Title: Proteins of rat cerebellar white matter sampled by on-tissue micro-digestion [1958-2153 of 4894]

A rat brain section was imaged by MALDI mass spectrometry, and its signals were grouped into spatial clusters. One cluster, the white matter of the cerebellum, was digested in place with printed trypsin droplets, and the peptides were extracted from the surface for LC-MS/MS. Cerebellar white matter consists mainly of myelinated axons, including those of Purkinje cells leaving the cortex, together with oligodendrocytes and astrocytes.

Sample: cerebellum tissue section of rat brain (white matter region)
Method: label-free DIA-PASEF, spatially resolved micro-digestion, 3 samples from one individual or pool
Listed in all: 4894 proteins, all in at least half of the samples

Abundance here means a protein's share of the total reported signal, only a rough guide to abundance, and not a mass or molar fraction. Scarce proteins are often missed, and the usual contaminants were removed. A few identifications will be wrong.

Splicing factor 3a, subunit 3 (Sf3a3): 44 ppm; Gamma-aminobutyric acid receptor subunit beta-2 (Gabrb2): 44 ppm; Ataxin 2-like (Atxn2l): 44 ppm; Regulator of G-protein signaling 8 (Rgs8): 44 ppm; Spire-type actin nucleation factor 1 (Spire1): 44 ppm; Methionine adenosyltransferase 2 subunit beta (Mat2b): 44 ppm; Deoxyguanosine kinase (Predicted), isoform CRA_b (Dguok): 44 ppm; Phospholipase ABHD3 (Abhd3): 44 ppm; RAN binding protein 9 (Ranbp9): 44 ppm; DIRAS family GTPase 2 (Diras2): 44 ppm; SPRY domain-containing protein 7 (Spryd7): 44 ppm; Malonate--CoA ligase ACSF3, mitochondrial (Acsf3): 44 ppm; AP complex subunit sigma (Ap1s2): 44 ppm; Protein arginine N-methyltransferase 1 (Prmt1): 44 ppm; START domain-containing protein 10 (Stard10): 44 ppm; Pleckstrin and Sec7 domain containing 3 (Psd3): 44 ppm; Charged multivesicular body protein 6 (Chmp6): 44 ppm; AMP deaminase 3 (Ampd3): 44 ppm; Sorting nexin-30 (Snx30): 44 ppm; Thiosulfate sulfurtransferase like domain containing 3 (Tstd3): 44 ppm; Protein VAC14 homolog (Vac14): 44 ppm; DDHD domain containing 2 (Ddhd2): 44 ppm; Mammary tumor virus receptor 2, isoform CRA_a (Znrd2): 44 ppm; Chondroitin sulfate proteoglycan 4 (Cspg4): 44 ppm; ADP-ribosylation factor-like 6 interacting protein 2 (Arl6ip2): 44 ppm; Cyclin-G-associated kinase (Gak): 44 ppm.
1-phosphatidylinositol 4,5-bisphosphate phosphodiesterase gamma-1 (Plcg1): 44 ppm; Protein O-linked-mannose beta-1,4-N-acetylglucosaminyltransferase 2 (Pomgnt2): 44 ppm; Translation initiation factor eIF2B subunit delta (Eif2b4): 44 ppm; NudC domain-containing protein 2 (Nudcd2): 44 ppm; Protein kinase C beta type (Prkcb): 44 ppm; Laminin subunit gamma-1 (Lamc1): 44 ppm; Major vault protein (Mvp): 44 ppm; DnaJ homolog subfamily C member 3 (Dnajc3): 44 ppm; Large ribosomal subunit protein uL6 (Rpl9): 43 ppm; RNA helicase (Eif4a1): 43 ppm; Aminoacylase-1A (Acy1a): 43 ppm; RCG53689 (rCG_53689): 43 ppm; Cullin 2 (Cul2): 43 ppm; Eukaryotic translation initiation factor 3 subunit B (Eif3b): 43 ppm; 5'-nucleotidase domain containing 3 (Nt5dc3): 43 ppm; Serine/threonine-protein kinase BRSK1 (Brsk1): 43 ppm; Glutamate receptor 3 (Gria3): 43 ppm; Vacuolar protein sorting-associated protein 52 homolog (Vps52): 43 ppm; Armadillo repeat-containing protein 1 (Armc1): 43 ppm; BAG family molecular chaperone regulator 2 (Bag2): 43 ppm; Vacuolar protein sorting-associated protein 26A (Vps26a): 43 ppm; Vacuolar protein sorting-associated protein 33B (Vps33b): 43 ppm; Cell division cycle and apoptosis regulator protein 1 (Ccar1): 43 ppm; Josephin-1 (Josd2): 43 ppm; Prothymosin alpha (Ptma): 43 ppm; Calcium-activated potassium channel subunit alpha-1 (Kcnma1): 43 ppm.
Collagen type VI alpha 3 chain (Col6a3): 43 ppm; Arf-GAP with GTPase, ANK repeat and PH domain-containing protein 3 (Agap3): 43 ppm; EH-domain containing 4 (Ehd4): 43 ppm; Probable cysteine--tRNA ligase, mitochondrial (Cars2): 43 ppm; Cold shock domain-containing protein E1 (Csde1): 43 ppm; Acetyl-CoA carboxylase 1 (Acaca): 43 ppm; Tyrosine-protein kinase Yes (Yes1): 43 ppm; Large ribosomal subunit protein eL27 (Rpl27): 43 ppm; Pleckstrin and Sec7 domain containing 2 (Predicted) (Psd2): 43 ppm; Phosphopantothenate--cysteine ligase (Ppcs): 43 ppm; Golgi phosphoprotein 3 (Golph3): 43 ppm; Leucine-rich repeat-containing protein 40 (Lrrc40): 43 ppm; Ubiquitin-like-conjugating enzyme ATG3 (Atg3): 43 ppm; Myelin-oligodendrocyte glycoprotein (Mog): 43 ppm; ASPSCR1 tether for SLC2A4, UBX domain containing (Aspscr1): 43 ppm; Guanine nucleotide-binding protein subunit beta-5 (Gnb5): 43 ppm; Proteasome inhibitor PI31 subunit (Psmf1): 43 ppm; Cytosolic Fe-S cluster assembly factor NUBP2 (Nubp2): 43 ppm; Dual specificity protein phosphatase 15 (Dusp15): 43 ppm; E3 ubiquitin-protein ligase AMFR (Amfr): 42 ppm; Cell cycle and apoptosis regulator 2 (Ccar2): 42 ppm; Protein prune homolog 2 (Prune2): 42 ppm; PDZ and LIM domain protein 1 (Pdlim1): 42 ppm; Glypican-1 (Gpc1): 42 ppm; Mitofusin-2 (Mfn2): 42 ppm; ELKS/Rab6-interacting/CAST family member 1 (Erc1): 42 ppm.
Synaptosomal-associated protein 29 (Snap29): 42 ppm; cAMP-dependent protein kinase catalytic subunit beta (Prkacb): 42 ppm; SKI3 subunit of superkiller complex (Skic3): 42 ppm; Outer kinetochore KNL1 complex subunit ZWINT (Zwint): 42 ppm; Ras-specific guanine nucleotide-releasing factor 1 (Rasgrf1): 42 ppm; TSC22 domain family protein 1 (Tsc22d1): 42 ppm; Trafficking protein particle complex subunit 5 (Trappc5): 42 ppm; mRNA cap guanine-N(7) methyltransferase (Rnmt): 42 ppm; Monocarboxylate transporter 1 (Slc16a1): 42 ppm; Protein DEK (Dek): 42 ppm; Inosine triphosphate pyrophosphatase (Itpa): 42 ppm; Delphilin (Grid2ip): 42 ppm; phosphoinositide 5-phosphatase (Inpp5b): 42 ppm; Apolipoprotein A-IV (Apoa4): 42 ppm; 7-methylguanosine phosphate-specific 5'-nucleotidase (Nt5c3b): 42 ppm; Mitochondrial-processing peptidase subunit alpha (Pmpca): 42 ppm; Apolipoprotein A-I (Apoa1): 42 ppm; Dephospho-CoA kinase domain-containing protein (Dcakd): 41 ppm; Acylphosphatase-2 (Acyp2): 41 ppm; CD82 antigen (Cd82): 41 ppm; Uncharacterized protein RGD1309188_predicted (Timm29): 41 ppm; Protein TANC1 (Tanc1): 41 ppm; Diablo: 41 ppm; TPD52 like 1 (Tpd52l1): 41 ppm; DCC-interacting protein 13-beta (Appl2): 41 ppm; Protein ERGIC-53 (Lman1): 41 ppm.
Phosphoribosyl pyrophosphate synthase-associated protein 2 (Prpsap2): 41 ppm; CDGSH iron-sulfur domain-containing protein 2 (Cisd2): 41 ppm; Phosphoribosyl transferase domain containing 1 (Prtfdc1): 41 ppm; Glyceraldehyde-3-phosphate dehydrogenase, testis-specific (Gapdhs): 41 ppm; Tyrosine-protein phosphatase non-receptor type 12 (Ptpn12): 41 ppm; Clustered mitochondria protein homolog (Cluh): 41 ppm; Cytoplasmic protein (Nck1): 41 ppm; Very-long-chain (3R)-3-hydroxyacyl-CoA dehydratase (Hacd3): 41 ppm; Phosphoglycerate mutase (Bpgm): 41 ppm; Non-muscle caldesmon (Cald1): 41 ppm; BRISC and BRCA1-A complex member 2 (Babam2): 41 ppm; Cytoplasmic linker associated protein 1 (Clasp1): 41 ppm; NADH:ubiquinone oxidoreductase subunit V3 (Ndufv3): 41 ppm; Phosphatidate cytidylyltransferase, mitochondrial (Tamm41): 41 ppm; Neural cell adhesion molecule 2 (Ncam2): 41 ppm; Leucine-rich repeat LGI family, member 4 (Lgi4): 41 ppm; Chitinase domain-containing protein 1 (Chid1): 41 ppm; Acyl-coenzyme A thioesterase THEM4 (Them4): 41 ppm; ER membrane protein complex subunit 8 (Emc8): 41 ppm; Sarcosine dehydrogenase, mitochondrial (Sardh): 41 ppm; Protein C10 (Grcc10): 41 ppm; General transcription factor II-I (Gtf2i): 41 ppm; Numb-like protein (Numbl): 41 ppm; Phosphatidylinositol-binding clathrin assembly protein (Picalm): 41 ppm; Thyroid hormone receptor-associated protein 3 (Thrap3): 41 ppm; Bis(5'-adenosyl)-triphosphatase (Fhit): 41 ppm.
Enhancer of mRNA-decapping protein 4 (Edc4): 40 ppm; Exocyst complex component 5 (Exoc5): 40 ppm; Twinfilin actin-binding protein 2 (Twf2): 40 ppm; Stromal interaction molecule 1 (Stim1): 40 ppm; Protein numb homolog (Numb): 40 ppm; IQ motif containing GTPase activating protein 2 (Iqgap2): 40 ppm, seen in 2 of 3; Phosphatidylglycerophosphatase and protein-tyrosine phosphatase 1 (Ptpmt1): 40 ppm; Cyclin Y (Ccny): 40 ppm; Arfaptin-2 (Arfip2): 40 ppm; Bis(5'-nucleosyl)-tetraphosphatase [asymmetrical] (Nudt2): 40 ppm; Similar to human chromosome 11 open reading frame 54 (C8h11orf54): 40 ppm; Wiskott-Aldrich syndrome protein family member (Wasf3): 40 ppm; LysM and putative peptidoglycan-binding domain-containing protein 1 (Lysmd1): 40 ppm; Proto-oncogene tyrosine-protein kinase Src (Src): 40 ppm; NADH dehydrogenase [ubiquinone] 1 alpha subcomplex subunit 11 (Ndufa11): 40 ppm; Large ribosomal subunit protein eL34 (Rpl34): 40 ppm; Engulfment and cell motility 1, ced-12 homolog (C. elegans) (Predicted), isoform CRA_a (Elmo1): 40 ppm; Ran-binding protein 3 (Ranbp3): 40 ppm; Eukaryotic translation initiation factor 3 subunit G (Eif3g): 40 ppm; ADP-ribose glycohydrolase MACROD1 (Macrod1): 40 ppm; Calcium binding protein 39 (Cab39): 40 ppm; Large ribosomal subunit protein uL5 (Rpl11): 40 ppm; Kinesin-like protein (Kif3b): 40 ppm; Phenylalanine--tRNA ligase alpha subunit (Farsa): 40 ppm; Ubiquitin associated protein 2-like (Ubap2l): 40 ppm; F-box only protein 7 (Fbxo7): 40 ppm.
Ubiquitin carboxyl-terminal hydrolase 8 (Usp8): 40 ppm; ATP-dependent translocase ABCB1 (Abcb1): 39 ppm; Small ribosomal subunit protein eS27 (Rps27): 39 ppm; 5-formyltetrahydrofolate cyclo-ligase (Mthfs): 39 ppm; Disco-interacting protein 2 homolog C (Dip2c): 39 ppm; UMP-CMP kinase 2, mitochondrial (Cmpk2): 39 ppm; Selenocysteine-specific elongation factor (Eefsec): 39 ppm; NADH dehydrogenase [ubiquinone] 1 alpha subcomplex assembly factor 3 (Ndufaf3): 39 ppm; Adenylate cyclase type 8 (Adcy8): 39 ppm; SNARE-associated protein Snapin (Snapin): 39 ppm; Mapk-regulated corepressor-interacting protein 1 (Mcrip1): 39 ppm; Mitochondrial glutamate carrier 2 (Slc25a18): 39 ppm; Synapsin-3 (Syn3): 39 ppm; Translin-associated protein X (Tsnax): 39 ppm; Riboflavin kinase (Rfk): 39 ppm; Methylmalonyl CoA epimerase (Mcee): 39 ppm; Lysosomal alpha-glucosidase (Gaa): 39 ppm; Nischarin (Nisch): 39 ppm; Ribosyldihydronicotinamide dehydrogenase [quinone] (Nqo2): 39 ppm; NHP2-like protein 1 (Snu13): 39 ppm; Ubiquinone biosynthesis monooxygenase COQ6, mitochondrial (Coq6): 39 ppm; Disks large-associated protein 4 (Dlgap4): 39 ppm; Hook microtubule-tethering protein 3 (Hook3): 39 ppm; Acireductone dioxygenase (Adi1): 39 ppm; protein-ribulosamine 3-kinase (Fn3krp): 39 ppm; Ras-related protein Rab-4A (Rab4a): 39 ppm.
ADP-ribosyl cyclase/cyclic ADP-ribose hydrolase 1 (Cd38): 39 ppm; Four and a half LIM domains protein 1 (Fhl1): 39 ppm; Aspartate--tRNA ligase, cytoplasmic (Dars1): 39 ppm; High mobility group protein B2 (Hmgb2): 39 ppm; Uridine 5'-monophosphate synthase (Umps): 39 ppm; Nicotinate phosphoribosyltransferase (Naprt): 39 ppm; tRNA (guanine(26)-N(2))-dimethyltransferase (Trmt1): 39 ppm; Tubulin folding cofactor C (Tbcc): 39 ppm; Protein kinase C epsilon type (Prkce): 39 ppm; Small ribosomal subunit protein RACK1 (Rack1): 39 ppm; Ras GTPase-activating protein 3 (Rasa3): 39 ppm; Zinc finger C2HC domain-containing protein 1A (Zc2hc1a): 38 ppm; NADH dehydrogenase [ubiquinone] 1 beta subcomplex subunit 1 (Ndufb1): 38 ppm; LanC-like protein 2 (Lancl2): 38 ppm.